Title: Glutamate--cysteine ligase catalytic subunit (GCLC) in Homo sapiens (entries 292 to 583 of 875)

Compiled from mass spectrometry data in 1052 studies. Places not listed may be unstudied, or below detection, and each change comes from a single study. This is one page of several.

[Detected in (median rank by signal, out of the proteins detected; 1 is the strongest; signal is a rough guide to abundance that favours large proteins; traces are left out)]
- ileum | #1600 of 3500 (1 study)
- KG-1a cells | #2100 of 6000 (1 study)
- colon submucosa/wall | #1500 of 3000 (1 study)
- JJN-3 cells | #2500 of 8400 (1 study)
- PC-3 cells | #2000 of 5800 (8 studies, middle half 1700 to 2200)
- RT-112 cells | #1400 of 2600 (2 studies, 1200 to 1500)
- OCI-AML2 cells | #1900 of 5200 (2 studies, 1900 to 2000)
- lung tumor | #1800 of 4700 (5 studies, 980 to 2400)
- LS1034 cells | #2400 of 7900 (1 study)
- PC-3 and PC-3M cells | #1400 of 2600 (1 study)
- A431/CCKBR cells | #1600 of 3500 (1 study)
- HEL92.1.7 cells | #2100 of 5800 (1 study)
- SUP-T1 cells | #1500 of 3100 (1 study)
- QH cells | #1600 of 3500 (1 study)
- tumor interstitial fluid | #1300 of 2200 (1 study)
- MAST109 cells | #2500 of 8700 (1 study)
- ME-1 cells | #2100 of 5800 (1 study)
- RPMI-8226 cells | #2100 of 6200 (2 studies, 2100 to 2200)
- BT-549 cells | #2300 of 7000 (3 studies, 2000 to 2500)
- epidermal keratinocytes | #1400 of 2500 (2 studies, 680 to 2100)
- mobilized peripheral blood CD34+ cells | #2500 of 8300 (1 study)
- N/TERT keratinocytes | #1900 of 4700 (1 study)
- cultured cancer cells | #2500 of 8300 (1 study)
- UMRC-2 cells | #1400 of 2400 (1 study)
- foreskin fibroblasts | #2300 of 7200 (1 study)
- colon mucosa | #1600 of 3300 (3 studies, 1300 to 1800)
- oral squamous cell carcinoma tissue | #1100 of 1700 (1 study)
- Caco-2 cells (Homo sapiens with Severe acute respiratory syndrome coronavirus 2) | #2000 of 5100 (4 studies, 1100 to 2400)
- sperm | #2000 of 5000 (5 studies, 690 to 2400)
- pancreatic islets | #1900 of 4700 (3 studies, 1800 to 2300)
- MCF-7 cells | #2000 of 5000 (25 studies, middle half 1600 to 2300)
- U1 cells (Homo sapiens with Human immunodeficiency virus 1) | #2200 of 6400 (1 study)
- Caco-2 cells | #2000 of 5200 (5 studies, 790 to 2600)
- WM239A cells | #2400 of 7200 (1 study)
- OVCAR-8 cells | #2200 of 6300 (2 studies, 1900 to 2600)
- cancer cell lines | #2300 of 6900 (2 studies, 1200 to 3400)
- SK-OV-3 cells | #2000 of 4800 (3 studies, 1900 to 2200)
- PEER cells | #1600 of 3400 (1 study)
- pancreatic duct-like organoids | #2000 of 5200 (2 studies, 1700 to 2400)
- NCI-H660 cells | #2700 of 9500 (1 study)
- H460 cells | #2300 of 6500 (1 study)
- thyroid gland | #1800 of 4100 (2 studies, 1700 to 2000)
- MNT-1 cells | #2200 of 5800 (2 studies, 2000 to 2300)
- right atrium | #2100 of 5200 (2 studies, 1700 to 2400)
- induced pluripotent stem cells | #2500 of 7700 (14 studies, middle half 2300 to 3200)
- prostate | #1400 of 2500 (3 studies, 1300 to 1700)
- head and neck squamous cell carcinoma tumor | #2700 of 9200 (1 study)
- CHP-212 cells | #1200 of 1900 (1 study)
- pancreatic tumor | #2600 of 8200 (2 studies, 2400 to 2700)
- small airway | #1500 of 2600 (1 study)
- memory T cells | #2100 of 5500 (1 study)
- PL45 cells | #1400 of 2500 (1 study)
- HMy2.C1R cells | #2500 of 7700 (1 study)
- MOLM-13 cells | #2500 of 7600 (2 studies, 2100 to 2900)
- iPSC-derived myoblasts | #2200 of 5700 (1 study)
- vertebra bone marrow | #2100 of 5400 (1 study)
- UT-7 cells | #2200 of 5900 (1 study)
- mesangial cells | #2400 of 6800 (1 study)
- C3A cells | #1700 of 3400 (1 study)
- ovarian tumor | #2500 of 7300 (3 studies, 2200 to 2700)
- Mast97 cells | #2700 of 8700 (1 study)
- JHOC-5 cells | #2400 of 6900 (2 studies)
- NCI-H1568 cells | #2500 of 7200 (1 study)
- trigeminal ganglion | #1400 of 2300 (1 study)
- UPMM3 cells | #1700 of 3200 (1 study)
- prostate cancer organoids | #2500 of 7100 (1 study)
- T47D cells | #2100 of 5200 (6 studies, 1800 to 3300)
- RKO cells | #2300 of 5900 (7 studies, 2000 to 2800)
- U-87 MG cells | #2100 of 5200 (4 studies, 1000 to 3300)
- HEK293 cells | #2400 of 6600 (39 studies, middle half 1900 to 2800)
- Huh7 cells (Homo sapiens with SARS coronavirus) | #2400 of 6500 (1 study)
- hippocampal graft (Homo sapiens with Mus musculus) | #2600 of 7600 (1 study)
- UPMM2 cells | #1600 of 3000 (1 study)
- intestinal organoid monolayers (Homo sapiens with microbial community) | #2400 of 6300 (1 study)
- tumor-associated macrophages | #2000 of 4700 (2 studies, 1700 to 2300)
- colorectal tumor | #2100 of 5100 (4 studies, 1800 to 2300)
- hepatic progenitor cells | #1700 of 3400 (1 study)
- bone marrow mesenchymal stem cells | #2500 of 7100 (1 study)
- left ventricle | #2100 of 5000 (5 studies, 1600 to 2100)
- OKF6/TERT1 cells | #1900 of 4100 (1 study)
- MDA-MB-231 cells | #2300 of 5700 (19 studies, middle half 1900 to 2800)
- temporal lobe | #1800 of 3800 (1 study)
- Hs 766T cells | #1600 of 2700 (1 study)
- CD3+ T cells | #1700 of 3100 (1 study)
- aortic valve | #1900 of 3800 (1 study)
- skin-derived mast cells | #1900 of 4100 (1 study)
- dermal microvascular endothelial cells | #2500 of 6700 (2 studies, 2100 to 2800)
- HFFF-TERT fibroblasts (Homo sapiens with Human betaherpesvirus 5) | #2500 of 7000 (2 studies, 1700 to 3400)
- soleus muscle | #1800 of 3600 (1 study)
- UPMD2 cells | #1700 of 3200 (1 study)
- Panc-1 cells | #2500 of 6600 (5 studies, 1700 to 4100)
- cortical organoids | #2100 of 4900 (4 studies, 1100 to 2400)
- blood neutrophils | #1900 of 4000 (7 studies, 1500 to 2800)
- melanoma | #2600 of 7300 (3 studies, 2500 to 2700)
- NALM-6 cells | #2800 of 8100 (1 study)
- skin | #1800 of 3400 (9 studies, middle half 1400 to 2000)
- thoracic aorta | #2500 of 6800 (1 study)
- Huh7 cells (Homo sapiens with Severe acute respiratory syndrome coronavirus 2) | #2400 of 5900 (2 studies, 1100 to 3600)
- bronchoalveolar lavage fluid | #1400 of 2000 (3 studies, 520 to 1800)
- kidney cortex | #1700 of 3100 (3 studies, 540 to 1800)
- osteoblasts | #2600 of 7100 (1 study)
- left atrium | #2300 of 5300 (1 study)
- fibroblasts (Homo sapiens with human cytomegalovirus) | #2500 of 6600 (1 study)
- OCI-AML5 cells | #2400 of 5900 (1 study)
- neuroblastoma cells | #1900 of 3800 (1 study)
- blastocyst | #2400 of 5800 (1 study)
- T24 cells | #2800 of 7700 (2 studies, 2700 to 2800)
- H1299 cells | #2700 of 7300 (3 studies, 2500 to 2900)
- 1321N1 cells | #3300 of 11000 (1 study)
- parietal cortex | #1900 of 3700 (1 study)
- stem cell-derived islets | #2200 of 4700 (1 study)
- A375 cells | #2400 of 6000 (12 studies, middle half 2300 to 2900)
- U937 cells | #2300 of 5400 (6 studies, 1100 to 2700)
- high-grade glioma | #1900 of 3500 (2 studies, 1600 to 2200)
- honeycomb cyst airway | #1900 of 3500 (1 study)
- NCI-H838 cells | #1800 of 3100 (1 study)
- carotid atherosclerotic plaque | #2100 of 4400 (1 study)
- brown adipocytes | #1800 of 3100 (1 study)
- naive T cells | #2300 of 5400 (1 study)
- NIH:OVCAR-3 cells | #2300 of 4900 (1 study)
- HFFF-TERT fibroblasts | #2700 of 6900 (2 studies, 1700 to 3700)
- iPSC-derived dopaminergic neurons | #3000 of 8800 (1 study)
- SNU-387 cells | #2600 of 6300 (2 studies, 2300 to 2900)
- Expi293F cells | #1900 of 3400 (1 study)
- SK-N-BE(2) cells | #2600 of 6600 (2 studies)
- GAMG cells | #2700 of 7000 (2 studies, 1900 to 3500)
- peripheral blood leukocytes | #2100 of 4100 (1 study)
- temporal artery | #2100 of 4200 (1 study)
- prostate cancer cells | #3000 of 8400 (2 studies, 1600 to 4400)
- Huh7 cells | #2800 of 7400 (8 studies, middle half 2200 to 3100)
- NCI-H929 cells | #3000 of 8500 (1 study)
- renal proximal tubular epithelial cells | #2800 of 7500 (1 study)
- ES-2 cells | #2300 of 4800 (1 study)
- iPSC-derived neural cells | #3000 of 8300 (1 study)
- PL-21 cells | #2500 of 5700 (1 study)
- IGROV1 cells | #2400 of 5200 (1 study)
- iPSC-derived midbrain dopaminergic neurons | #2700 of 6800 (2 studies, 2400 to 3000)
- infrarenal aorta | #1600 of 2300 (1 study)
- HFFF-TERT fibroblasts (Homo sapiens with human cytomegalovirus) | #2500 of 5800 (1 study)
- NCI-H2030 cells | #2500 of 5600 (2 studies, 1900 to 3000)
- SCC13 cells | #2200 of 4400 (1 study)
- MEG-01 cells | #2800 of 7300 (2 studies, 2300 to 3400)
- Hs 578T cells | #2500 of 5600 (2 studies, 1500 to 3500)
- pancreatic stroma | #2400 of 5300 (1 study)
- SNU-423 cells | #2700 of 6600 (1 study)
- Kasumi-1 cells | #2200 of 4500 (3 studies, 1200 to 2500)
- femoral artery | #2000 of 3600 (1 study)
- Hep3B2.1-7 cells | #2700 of 6600 (1 study)
- iPSC-derived cardiomyocytes | #2700 of 6500 (3 studies, 1800 to 4200)
- 1BR3-hTERT cells | #2900 of 7400 (1 study)
- ovarian clear cell carcinoma cells | #2600 of 6100 (1 study)
- iPSC-derived astrocytes (Homo sapiens with JC polyomavirus) | #2900 of 7600 (1 study)
- differentiated neural progenitor cells | #2600 of 5900 (1 study)
- left ventricle myocardium | #1800 of 2700 (2 studies, 1600 to 1900)
- uterine fluid | #1700 of 2400 (1 study)
- melanoma tumor | #1800 of 2700 (1 study)
- RMG-1 cells | #1700 of 2500 (1 study)
- LP-1 cells | #3100 of 8100 (1 study)
- monocytes | #1900 of 3000 (3 studies, 1700 to 2000)
- T-ALL cells | #3000 of 7500 (1 study)
- HFFF-TERT fibroblasts (Homo sapiens with Vaccinia virus) | #2900 of 6900 (2 studies, 1800 to 3900)
- dental pulp stem cells | #2300 of 4400 (1 study)
- MOLT-16 cells | #2000 of 3400 (1 study)
- iPSC-derived astrocytes | #2800 of 6900 (3 studies, 2500 to 3000)
- OPM-2 cells | #3100 of 8100 (1 study)
- SH-SY5Y cells | #3000 of 7500 (11 studies, middle half 2400 to 3800)
- HCC1937 cells | #2200 of 4100 (1 study)
- exocrine pancreas parenchyma | #1700 of 2500 (1 study)
- embryonic stem cells | #3000 of 7200 (5 studies, 1900 to 3100)
- T-REx-293 cells | #2900 of 7100 (2 studies, 2300 to 3500)
- neutrophils | #1900 of 3000 (3 studies, 1800 to 2900)
- SK-N-BE(2) cells (Homo sapiens with Human alphaherpesvirus 3) | #2600 of 5600 (1 study)
- renal proximal tubular epithelial cells (Homo sapiens with BK polyomavirus) | #3000 of 7500 (1 study)
- interventricular septum | #2600 of 5400 (1 study)
- HSB-2 cells | #2000 of 3300 (1 study)
- MM6 cells | #2700 of 5900 (1 study)
- Ramos cells | #2600 of 5500 (4 studies, 1600 to 2900)
- A375R cells | #2600 of 5600 (1 study)
- AML cells | #2700 of 5800 (4 studies, 1300 to 3800)
- CCRF-CEM cells | #2100 of 3600 (1 study)
- anus | #1800 of 2600 (1 study)
- AMO-1 cells | #2600 of 5300 (1 study)
- mesenchymal stem cells | #2900 of 6900 (2 studies, 2900 to 3000)
- nasal mucosa | #2200 of 4000 (1 study)
- HEK293T cells | #2800 of 6300 (29 studies, middle half 2200 to 3200)
- intermediate monocytes | #2300 of 4100 (1 study)
- SKOV3-IP1 cells | #2800 of 6300 (1 study)
- limbal epithelial stem cells | #2300 of 4100 (1 study)
- low-grade serous ovarian cancer cells | #2100 of 3400 (1 study)
- organotypic epidermis | #2900 of 6700 (1 study)
- Ewing sarcoma xenograft tumors (Homo sapiens with Mus musculus) | #2700 of 5600 (1 study)
- MD55A3 cells | #3100 of 7700 (1 study)
- U251 cells | #2900 of 6600 (2 studies, 2800 to 3000)
- myocardium | #1900 of 2800 (1 study)
- induced neurons | #3000 of 7000 (4 studies, 1800 to 4400)
- P12-ICHIKAWA cells | #2100 of 3300 (1 study)
- colon goblet cells | #2900 of 6800 (1 study)
- luminal progenitor cells | #2700 of 5800 (1 study)
- myoblasts (Homo sapiens with Zika virus) | #2100 of 3300 (1 study)
- T cells | #2600 of 5100 (3 studies, 1700 to 3000)
- platelets | #2200 of 3600 (2 studies, 1700 to 2600)
- iPSC-derived cardiomyocyte differentiation culture | #2400 of 4400 (1 study)
- neural progenitor cells | #3100 of 7300 (3 studies, 2700 to 3500)
- adipose tissue mast cells | #2000 of 3000 (1 study)
- monocytes (Homo sapiens with Zika virus) | #1900 of 2800 (1 study)
- articular chondrocytes | #3100 of 7200 (1 study)
- hTERT RPE-1 cells | #3200 of 7800 (2 studies, 3000 to 3400)
- PSN1 cells | #3400 of 8900 (1 study)
- CD34+ bone marrow cells | #2300 of 4100 (1 study)
- JeKo-1 cells | #2700 of 5500 (1 study)
- PLB-985 cells | #2800 of 5900 (1 study)
- cytotrophoblast progenitor cells | #2000 of 2900 (1 study)
- placental villi | #2100 of 3200 (1 study)
- kidney tubules | #2600 of 5000 (1 study)
- ovarian carcinoma | #2400 of 4400 (1 study)
- HPNE cells | #2600 of 4900 (1 study)
- skin mast cells | #2000 of 2900 (1 study)
- RERF-LC-KJ cells | #2100 of 3300 (1 study)
- induced hepatocytes | #2900 of 5900 (1 study)
- skin fibroblasts | #2700 of 5100 (4 studies, 2400 to 2900)
- umbilical vein endothelial cells | #2900 of 6200 (2 studies)
- PNT1A cells | #2700 of 5300 (1 study)
- HT-1080 cells | #3500 of 8500 (2 studies, 3400 to 3500)
- HPB-ALL cells | #2100 of 3200 (1 study)
- EOL-1 cells | #2900 of 5900 (1 study)
- Mono-Mac-6 cells | #2900 of 6000 (1 study)
- ARPE-19 cells | #3100 of 6600 (2 studies, 2600 to 3500)
- 143B cells | #2600 of 4500 (1 study)
- endometrium | #2400 of 4000 (1 study)
- midbrain organoids | #3000 of 6300 (1 study)
- DAOY cells | #2900 of 5900 (2 studies, 2100 to 3800)
- neural stem cells | #3500 of 8400 (2 studies, 2800 to 4200)
- SD-1 cells | #2900 of 5700 (1 study)
- ERα-CALUX cells | #2600 of 4700 (1 study)
- HEL cells | #2800 of 5500 (1 study)
- OMM2.5 cells | #2200 of 3400 (1 study)
- MDA-MB-231-LM2 cells | #2900 of 5600 (1 study)
- 293T cells | #3300 of 7600 (1 study)
- 293T cells (Homo sapiens with Severe acute respiratory syndrome coronavirus 2) | #3400 of 7600 (1 study)
- OVSAHO cells | #2700 of 5000 (1 study)
- lentoid bodies | #3600 of 8700 (1 study)
- AGS cells | #2800 of 5300 (3 studies, 2500 to 3000)
- liver endothelial cells | #3500 of 8400 (1 study)
- A673 cells | #3000 of 5900 (2 studies, 2500 to 3500)
- telencephalic organoids | #3000 of 5900 (1 study)
- MM.1S cells | #3200 of 6800 (5 studies, 2600 to 3400)
- hESC-derived organoids | #3300 of 7200 (1 study)
- MUTZ-3 cells | #2500 of 4200 (1 study)
- BJ-5ta cells | #3100 of 6400 (1 study)
- dermal fibroblasts | #3000 of 5800 (5 studies, 2800 to 4400)
- bone marrow plasma cells | #3000 of 5900 (1 study)
- glioma stem cells | #3600 of 8500 (2 studies, 2900 to 4300)
- occipital artery | #2500 of 4200 (1 study)
- transplanted colon organoids | #2700 of 4700 (1 study)
- hematopoietic stem cells | #2300 of 3500 (1 study)
- colorectal adenoma | #2800 of 5200 (2 studies, 2300 to 3400)
- H9 embryonic stem cells | #2700 of 4600 (1 study)
- placental villi (Homo sapiens with Zika virus) | #2200 of 3200 (1 study)
- iPSC-derived neurons | #3300 of 6800 (4 studies, 1800 to 4100)
- cardiac endothelial cells | #3600 of 8400 (1 study)
- HUVEC | #3400 of 7500 (4 studies, 2700 to 3800)
- AC16 cells | #3200 of 6500 (2 studies, 2900 to 3500)
- aortic endothelial cells | #3700 of 8600 (1 study)
- myoblasts | #2300 of 3400 (1 study)
- SIG-M5 cells | #3100 of 5800 (1 study)
- epidermis of skin equivalent | #2400 of 3700 (1 study)
- endothelial colony forming cells | #3600 of 8300 (1 study)
- coronary artery smooth muscle cells | #2400 of 3600 (2 studies, 2200 to 2600)
- BT40 cells | #2800 of 4600 (1 study)
- NB4 cells | #2800 of 4900 (2 studies, 2600 to 3100)
- peripheral blood AML blasts | #3000 of 5500 (1 study)
- gingival fibroblasts (Homo sapiens with Human alphaherpesvirus 1) | #2900 of 5200 (1 study)
- kidney endothelial cells | #3800 of 8500 (1 study)
- rectal cancer | #2600 of 4000 (1 study)
- SU.86.86 cells | #3700 of 7900 (1 study)
- cerebral organoids | #3400 of 6800 (5 studies, 840 to 3500)
- OV231 cells | #3500 of 7200 (1 study)
- Huh7 cells (Homo sapiens with MERS coronavirus) | #3400 of 6900 (1 study)
- heart | #2800 of 4400 (2 studies, 2600 to 2900)
- LPS141 cells | #3400 of 6600 (1 study)
- RS4;11 cells | #3200 of 5800 (1 study)
- lung endothelial cells | #3800 of 8500 (1 study)
- MIA PaCa-2 cells | #3200 of 6000 (6 studies, 2700 to 4500)
- SK-MEL-2 cells | #3400 of 6600 (1 study)
- brain endothelial cells | #3900 of 8500 (1 study)
- right atrial appendage | #2600 of 3900 (1 study)
- blood outgrowth endothelial cells | #3800 of 8300 (1 study)
- HK-2 cells (Homo sapiens with Severe acute respiratory syndrome coronavirus 2) | #2800 of 4300 (1 study)
- COR-L24 cells | #3900 of 8500 (1 study)
- ML-2 cells | #3200 of 5800 (1 study)
- lung microvascular endothelial cells | #2900 of 4600 (1 study)
- NT2-D1 cells | #3000 of 4800 (1 study)